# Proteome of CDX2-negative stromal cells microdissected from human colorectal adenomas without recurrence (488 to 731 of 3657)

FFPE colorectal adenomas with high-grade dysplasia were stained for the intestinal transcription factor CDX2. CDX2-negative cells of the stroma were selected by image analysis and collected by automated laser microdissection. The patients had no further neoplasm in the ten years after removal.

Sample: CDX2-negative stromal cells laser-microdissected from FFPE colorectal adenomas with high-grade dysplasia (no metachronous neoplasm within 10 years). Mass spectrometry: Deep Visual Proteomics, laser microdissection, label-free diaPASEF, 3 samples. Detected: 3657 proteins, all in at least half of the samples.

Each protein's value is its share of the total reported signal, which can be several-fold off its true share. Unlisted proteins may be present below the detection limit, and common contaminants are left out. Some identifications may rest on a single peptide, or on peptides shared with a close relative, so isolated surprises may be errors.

| gene name | protein | amount (ppm) | found in |
| --- | --- | --- | --- |
| AARS1 | Alanine--tRNA ligase, cytoplasmic | 310 | 3/3 |
| OGDHL | 2-oxoglutarate dehydrogenase-like, mitochondrial | 310 | 3/3 |
| CA1 | Carbonic anhydrase | 310 | 3/3 |
| RHOG | Rho-related GTP-binding protein RhoG | 300 | 3/3 |
| PRP4K | Serine/threonine-protein kinase PRP4 homolog | 300 | 3/3 |
| PRMT1 | Protein arginine N-methyltransferase 1 | 300 | 3/3 |
| RAP2A | Ras-related protein Rap-2a | 300 | 3/3 |
| LAP3 | Cytosol aminopeptidase | 300 | 3/3 |
| BGN | Biglycan | 300 | 3/3 |
| PLP2 | Proteolipid protein 2 | 300 | 3/3 |
| FUS | RNA-binding protein FUS | 300 | 3/3 |
| RHOA | Transforming protein RhoA | 300 | 3/3 |
| RNPEP | Aminopeptidase B | 300 | 3/3 |
| LRRC59 | Leucine-rich repeat-containing protein 59 | 300 | 3/3 |
| F8W031 | DUF3456 domain-containing protein | 300 | 3/3 |
| RPS28 | Small ribosomal subunit protein eS28 | 290 | 3/3 |
| NIPSNAP2 | Protein NipSnap homolog 2 | 290 | 3/3 |
| TMX1 | Thioredoxin-related transmembrane protein 1 | 290 | 3/3 |
| APMAP | Adipocyte plasma membrane-associated protein | 290 | 3/3 |
| TAP2 | Antigen peptide transporter 2 | 290 | 3/3 |
| GSS | Glutathione synthetase | 290 | 3/3 |
| RPL14 | Large ribosomal subunit protein eL14 | 290 | 3/3 |
| RARS1 | Arginine--tRNA ligase, cytoplasmic | 290 | 3/3 |
| ERP44 | Endoplasmic reticulum resident protein 44 | 290 | 3/3 |
| HNRNPDL | Heterogeneous nuclear ribonucleoprotein D-like | 290 | 3/3 |
| SLC7A1 | High affinity cationic amino acid transporter 1 | 290 | 2/3 |
| RNASE2 | Non-secretory ribonuclease | 290 | 3/3 |
| BLVRB | Flavin reductase (NADPH) | 290 | 3/3 |
| ARHGDIB | Rho GDP-dissociation inhibitor 2 | 290 | 3/3 |
| RBM14 | RNA-binding protein 14 | 290 | 3/3 |
| TALDO1 | Transaldolase | 290 | 3/3 |
| LCN2 | Neutrophil gelatinase-associated lipocalin | 290 | 3/3 |
| IL16 | Pro-interleukin-16 | 280 | 3/3 |
| MRPS6 | Small ribosomal subunit protein bS6m | 280 | 3/3 |
| MYO1C | Unconventional myosin-Ic | 280 | 3/3 |
| DES | Desmin | 280 | 3/3 |
| PFDN1 | Prefoldin subunit 1 | 280 | 3/3 |
| YWHAQ | 14-3-3 protein theta | 280 | 3/3 |
| NOP58 | Nucleolar protein 58 | 280 | 3/3 |
| DDX1 | ATP-dependent RNA helicase DDX1 | 280 | 3/3 |
| PPP2R1A | Serine/threonine-protein phosphatase 2A 65 kDa regulatory subunit A alpha isoform | 280 | 3/3 |
| SF3B3 | Splicing factor 3B subunit 3 | 280 | 3/3 |
| ME2 | NAD-dependent malic enzyme, mitochondrial | 280 | 3/3 |
| RAB14 | Ras-related protein Rab-14 | 280 | 3/3 |
| GLUD1 | Glutamate dehydrogenase 1, mitochondrial | 280 | 3/3 |
| SEPTIN2 | Septin-2 | 280 | 3/3 |
| DYNC1H1 | Cytoplasmic dynein 1 heavy chain 1 | 280 | 3/3 |
| CORO1B | Coronin-1B | 280 | 3/3 |
| MARCKS | Myristoylated alanine-rich C-kinase substrate | 280 | 3/3 |
| PSMB6 | Proteasome subunit beta type-6 | 280 | 3/3 |
| RAB7A | Ras-related protein Rab-7a | 280 | 3/3 |
| CISD2 | CDGSH iron-sulfur domain-containing protein 2 | 270 | 3/3 |
| SOD3 | Extracellular superoxide dismutase [Cu-Zn] | 270 | 3/3 |
| SLC25A24 | Mitochondrial adenyl nucleotide antiporter SLC25A24 | 270 | 3/3 |
| POLE2 | DNA polymerase epsilon subunit 2 | 270 | 3/3 |
| GMFB | Glia maturation factor beta | 270 | 3/3 |
| RPL35 | Large ribosomal subunit protein uL29 | 270 | 3/3 |
| NECTIN1 | Nectin-1 | 270 | 3/3 |
| HPRT1 | Hypoxanthine-guanine phosphoribosyltransferase | 270 | 3/3 |
| FASN | Fatty acid synthase | 270 | 3/3 |
| H1-10 | Histone H1.10 | 270 | 3/3 |
| COPG1 | Coatomer subunit gamma-1 | 270 | 3/3 |
| EFHD2 | EF-hand domain-containing protein D2 | 270 | 3/3 |
| BOD1L1 | Biorientation of chromosomes in cell division protein 1-like 1 | 270 | 3/3 |
| LAMP1 | Lysosome-associated membrane glycoprotein 1 | 270 | 3/3 |
| ILF3 | Interleukin enhancer-binding factor 3 | 270 | 3/3 |
| EPB41L2 | Band 4.1-like protein 2 | 270 | 3/3 |
| COL18A1 | Collagen alpha-1(XVIII) chain | 270 | 3/3 |
| HNRNPR | Heterogeneous nuclear ribonucleoprotein R | 270 | 3/3 |
| ETFA | Electron transfer flavoprotein subunit alpha, mitochondrial | 270 | 3/3 |
| HLA-C | HLA class I histocompatibility antigen, C alpha chain | 270 | 3/3 |
| IMMT | MICOS complex subunit MIC60 | 260 | 3/3 |
| RPL29 | Large ribosomal subunit protein eL29 | 260 | 3/3 |
| MTDH | Protein LYRIC | 260 | 3/3 |
| DHX15 | ATP-dependent RNA helicase DHX15 | 260 | 3/3 |
| SERPINH1 | Serpin H1 | 260 | 3/3 |
| HNRNPD | Heterogeneous nuclear ribonucleoprotein D0 | 260 | 3/3 |
| KHDRBS1 | KH domain-containing, RNA-binding, signal transduction-associated protein 1 | 260 | 3/3 |
| TMPO | Lamina-associated polypeptide 2, isoform alpha | 260 | 3/3 |
| CAND1 | Cullin-associated NEDD8-dissociated protein 1 | 260 | 3/3 |
| RPGR | X-linked retinitis pigmentosa GTPase regulator | 260 | 3/3 |
| ACP1 | Low molecular weight phosphotyrosine protein phosphatase | 260 | 3/3 |
| HP1BP3 | Heterochromatin protein 1-binding protein 3 | 260 | 3/3 |
| NPM1 | Nucleophosmin | 260 | 3/3 |
| GMDS | GDP-mannose 4,6 dehydratase | 260 | 3/3 |
| WIPF1 | WAS/WASL-interacting protein family member 1 | 260 | 3/3 |
| EEF1B2 | Elongation factor 1-beta | 260 | 3/3 |
| FLNC | Filamin-C | 260 | 3/3 |
| PCBP2 | Poly(rC)-binding protein 2 | 260 | 3/3 |
| TST | Thiosulfate sulfurtransferase | 260 | 3/3 |
| PSMB9 | Proteasome subunit beta | 260 | 3/3 |
| EIF4G1 | Eukaryotic translation initiation factor 4 gamma 1 | 260 | 3/3 |
| ATP5ME | ATP synthase F(0) complex subunit e, mitochondrial | 260 | 3/3 |
| APEX1 | DNA repair nuclease/redox regulator APEX1 | 260 | 3/3 |
| PDCD6IP | Programmed cell death 6-interacting protein | 260 | 3/3 |
| TNC | Tenascin | 260 | 3/3 |
| FERMT3 | Fermitin family homolog 3 | 260 | 3/3 |
| FGB | Fibrinogen beta chain | 260 | 3/3 |
| PCYOX1 | Prenylcysteine oxidase 1 | 250 | 3/3 |
| ATIC | Bifunctional purine biosynthesis protein ATIC | 250 | 3/3 |
| GYS1 | Glycogen [starch] synthase, muscle | 250 | 3/3 |
| MNDA | Myeloid cell nuclear differentiation antigen | 250 | 3/3 |
| ITGA6 | Integrin alpha-6 | 250 | 3/3 |
| RPLP1 | Large ribosomal subunit protein P1 | 250 | 3/3 |
| FH | Fumarate hydratase, mitochondrial | 250 | 3/3 |
| PRKAR2A | cAMP-dependent protein kinase type II-alpha regulatory subunit | 250 | 3/3 |
| G6PD | Glucose-6-phosphate 1-dehydrogenase | 250 | 3/3 |
| U2AF1L5 |  | 250 | 3/3 |
| ATE1 | Arginyl-tRNA--protein transferase 1 | 250 | 3/3 |
| PDHA1 | Pyruvate dehydrogenase E1 component subunit alpha, somatic form, mitochondrial | 250 | 3/3 |
| PEBP1 | Phosphatidylethanolamine-binding protein 1 | 250 | 3/3 |
| MMP9 | Matrix metalloproteinase-9 | 250 | 3/3 |
| CAPN1 | Calpain-1 catalytic subunit | 250 | 3/3 |
| COX4I1 | Cytochrome c oxidase subunit 4 isoform 1, mitochondrial | 250 | 3/3 |
| MTCH2 | Mitochondrial carrier homolog 2 | 250 | 3/3 |
| ATP5F1D | ATP synthase F(1) complex subunit delta, mitochondrial | 250 | 3/3 |
| CSK | Tyrosine-protein kinase CSK | 250 | 3/3 |
| HARS1 | Histidine--tRNA ligase, cytoplasmic | 250 | 3/3 |
| CYRIB | CYFIP-related Rac1 interactor B | 250 | 3/3 |
| FGG | Fibrinogen gamma chain | 240 | 3/3 |
| HEXB | Beta-hexosaminidase subunit beta | 240 | 3/3 |
| DEK | Protein DEK | 240 | 3/3 |
| TPM2 | Tropomyosin beta chain | 240 | 3/3 |
| HLA-B | HLA class I histocompatibility antigen, B alpha chain | 240 | 3/3 |
| PABPC1 | Polyadenylate-binding protein 1 | 240 | 3/3 |
| OTUB1 | Ubiquitin thioesterase OTUB1 | 240 | 3/3 |
| LSM3 | U6 snRNA-associated Sm-like protein LSm3 | 240 | 3/3 |
| ERH | Enhancer of rudimentary homolog | 240 | 3/3 |
| ATP5PD | ATP synthase peripheral stalk subunit d, mitochondrial | 240 | 3/3 |
| GMPPB | Mannose-1-phosphate guanylyltransferase catalytic subunit beta | 240 | 3/3 |
| NAMPT | Nicotinamide phosphoribosyltransferase | 240 | 3/3 |
| FKBP11 | Peptidyl-prolyl cis-trans isomerase FKBP11 | 240 | 3/3 |
| MYL9 | Myosin regulatory light polypeptide 9 | 240 | 3/3 |
| S100A8 | Protein S100-A8 | 240 | 3/3 |
| RTCB | RNA-splicing ligase RtcB homolog | 240 | 3/3 |
| GCA | Grancalcin | 240 | 3/3 |
| COPB1 | Coatomer subunit beta | 240 | 3/3 |
| MAP4 | Microtubule-associated protein | 240 | 3/3 |
| RPL34 | Large ribosomal subunit protein eL34 | 240 | 3/3 |
| ACAT1 | Acetyl-CoA acetyltransferase, mitochondrial | 240 | 3/3 |
| VAT1 | Synaptic vesicle membrane protein VAT-1 homolog | 240 | 3/3 |
| UBOX5 | RING finger protein 37 | 230 | 3/3 |
| RABL3 | Rab-like protein 3 | 230 | 3/3 |
| ARL6IP5 | PRA1 family protein 3 | 230 | 3/3 |
| S100A11 | Protein S100-A11 | 230 | 3/3 |
| DPYSL2 | Dihydropyrimidinase-related protein 2 | 230 | 3/3 |
| COX5B | Cytochrome c oxidase subunit 5B, mitochondrial | 230 | 3/3 |
| SLC25A6 | ADP/ATP translocase 3 | 230 | 3/3 |
| RAB5C | Ras-related protein Rab-5C | 230 | 3/3 |
| SLIRP | SRA stem-loop-interacting RNA-binding protein, mitochondrial | 230 | 3/3 |
| PML | Protein PML | 230 | 3/3 |
| NDUFB4 | NADH dehydrogenase [ubiquinone] 1 beta subcomplex subunit 4 | 230 | 3/3 |
| LTBP1 | Latent-transforming growth factor beta-binding protein 1 | 230 | 3/3 |
| CMPK1 | UMP-CMP kinase | 230 | 3/3 |
| HDGF | Hepatoma-derived growth factor | 230 | 3/3 |
| SRM | Spermidine synthase | 230 | 3/3 |
| RPL9 | Large ribosomal subunit protein uL6 | 230 | 3/3 |
| TSTD1 | Thiosulfate:glutathione sulfurtransferase | 230 | 3/3 |
| UBE2V1 | Ubiquitin-conjugating enzyme E2 variant 1 | 230 | 3/3 |
| CDV3 | Protein CDV3 homolog | 230 | 3/3 |
| PRKCSH | Glucosidase 2 subunit beta | 230 | 3/3 |
| DDRGK1 | DDRGK domain-containing protein 1 | 230 | 3/3 |
| PSMB8 | Proteasome subunit beta type-8 | 230 | 3/3 |
| RBM39 | RNA-binding protein 39 | 230 | 3/3 |
| MYH14 | Myosin-14 | 220 | 3/3 |
| SSR4 | Translocon-associated protein subunit delta | 220 | 3/3 |
| FLNB | Filamin-B | 220 | 3/3 |
| UNC13B | Unc-13 homolog B | 220 | 3/3 |
| ARCN1 | Coatomer subunit delta | 220 | 3/3 |
| HLA-DRB1 | HLA class II histocompatibility antigen, DRB1 beta chain | 220 | 3/3 |
| SLC12A2 | Solute carrier family 12 member 2 | 220 | 3/3 |
| BUB3 | Mitotic checkpoint protein BUB3 | 220 | 3/3 |
| VPS26A | Vacuolar protein sorting-associated protein 26A | 220 | 3/3 |
| MIER1 | Mesoderm induction early response protein 1 | 220 | 3/3 |
| OSTF1 | Osteoclast-stimulating factor 1 | 220 | 3/3 |
| UGP2 | UTP--glucose-1-phosphate uridylyltransferase | 220 | 3/3 |
| DNM2 | Dynamin-2 | 220 | 3/3 |
| TES | Testin | 220 | 3/3 |
| NUP93 | Nuclear pore complex protein Nup93 | 220 | 3/3 |
| PDCD10 | Programmed cell death protein 10 | 220 | 3/3 |
| CTSZ | Cathepsin Z | 220 | 3/3 |
| CORO1C | Coronin-1C | 220 | 3/3 |
| THRAP3 | Thyroid hormone receptor-associated protein 3 | 220 | 3/3 |
| HCLS1 | Hematopoietic lineage cell-specific protein | 220 | 3/3 |
| ICAM3 | Intercellular adhesion molecule 3 | 220 | 3/3 |
| RPL19 | Large ribosomal subunit protein eL19 | 220 | 3/3 |
| DLD | Dihydrolipoyl dehydrogenase, mitochondrial | 220 | 3/3 |
| AKR1B1 | Aldo-keto reductase family 1 member B1 | 220 | 3/3 |
| ALDH1B1 | Aldehyde dehydrogenase X, mitochondrial | 220 | 3/3 |
| MCU | Calcium uniporter protein, mitochondrial | 220 | 3/3 |
| RPS10 | Small ribosomal subunit protein eS10 | 220 | 3/3 |
| TPD52L2 | Tumor protein D54 | 220 | 3/3 |
| FTL | Ferritin light chain | 220 | 3/3 |
| GRB2 | Growth factor receptor-bound protein 2 | 220 | 3/3 |
| CDC5L | Cell division cycle 5-like protein | 220 | 3/3 |
| H4C7 | Histone H4-like protein type G | 220 | 3/3 |
| MOGS | Mannosyl-oligosaccharide glucosidase | 220 | 3/3 |
| AGA | N(4)-(beta-N-acetylglucosaminyl)-L-asparaginase | 220 | 3/3 |
| DCN | Decorin | 210 | 3/3 |
| GSR | Glutathione reductase, mitochondrial | 210 | 3/3 |
| COL8A2 | Collagen alpha-2(VIII) chain | 210 | 3/3 |
| LSP1 | Lymphocyte-specific protein 1 | 210 | 3/3 |
| EIF3B | Eukaryotic translation initiation factor 3 subunit B | 210 | 3/3 |
| NSF | Vesicle-fusing ATPase | 210 | 3/3 |
| RPS7 | Small ribosomal subunit protein eS7 | 210 | 3/3 |
| PSMC1 | 26S proteasome regulatory subunit 4 | 210 | 3/3 |
| COL12A1 | Collagen alpha-1(XII) chain | 210 | 3/3 |
| CAPN2 | Calpain-2 catalytic subunit | 210 | 3/3 |
| ATP5MG | ATP synthase F(0) complex subunit g, mitochondrial | 210 | 3/3 |
| FCGBP | IgGFc-binding protein | 210 | 3/3 |
| STT3A | Dolichyl-diphosphooligosaccharide--protein glycosyltransferase subunit STT3A | 210 | 3/3 |
| RPL26 | Large ribosomal subunit protein uL24 | 210 | 3/3 |
| HLA-DRA | HLA class II histocompatibility antigen, DR alpha chain | 210 | 3/3 |
| PSMA3 | Proteasome subunit alpha type-3 | 210 | 3/3 |
| RUVBL2 | RuvB-like 2 | 210 | 3/3 |
| NDRG1 | Protein NDRG1 | 210 | 3/3 |
| GET3 | ATPase GET3 | 210 | 3/3 |
| ITGB4 | Integrin beta-4 | 210 | 3/3 |
| QARS1 | Glutamine--tRNA ligase | 210 | 3/3 |
| IGHV1OR15-1 | Immunoglobulin heavy variable 1/OR15-1 (non-functional) | 210 | 3/3 |
| HNRNPH1 | Heterogeneous nuclear ribonucleoprotein H | 210 | 3/3 |
| ASAH1 | Acid ceramidase | 210 | 3/3 |
| MTHFD1 | C-1-tetrahydrofolate synthase, cytoplasmic | 210 | 3/3 |
| FBP1 | Fructose-1,6-bisphosphatase 1 | 210 | 3/3 |
| AQR | RNA helicase aquarius | 210 | 3/3 |
| CTSS | Cathepsin S | 210 | 3/3 |
| ILK | Scaffold protein ILK | 210 | 3/3 |
| FBL | rRNA 2'-O-methyltransferase fibrillarin | 210 | 3/3 |
| CTNNA1 | Catenin alpha-1 | 210 | 3/3 |
| MGST2 | Microsomal glutathione S-transferase 2 | 210 | 3/3 |
| HVCN1 | Voltage-gated hydrogen channel 1 | 210 | 3/3 |
| GSTK1 | Glutathione S-transferase kappa 1 | 210 | 3/3 |
| TIAL1 | Nucleolysin TIAR | 210 | 3/3 |
| EPRS1 | Bifunctional glutamate/proline--tRNA ligase | 200 | 3/3 |
| H3C1 | Histone H3.1 | 200 | 3/3 |
| MAT2B | Methionine adenosyltransferase 2 subunit beta | 200 | 3/3 |
| DDX17 | Probable ATP-dependent RNA helicase DDX17 | 200 | 3/3 |
| CYCS | Cytochrome c | 200 | 3/3 |
| ECI1 | Enoyl-CoA delta isomerase 1, mitochondrial | 200 | 3/3 |
| TMED10 | Transmembrane emp24 domain-containing protein 10 | 200 | 3/3 |
| PGRMC1 | Membrane-associated progesterone receptor component 1 | 200 | 3/3 |
| HNRNPL | Heterogeneous nuclear ribonucleoprotein L | 200 | 3/3 |
| EIF3F | Eukaryotic translation initiation factor 3 subunit F | 200 | 3/3 |
| PAICS | Bifunctional phosphoribosylaminoimidazole carboxylase/phosphoribosylaminoimidazole succinocarboxamide synthetase | 200 | 3/3 |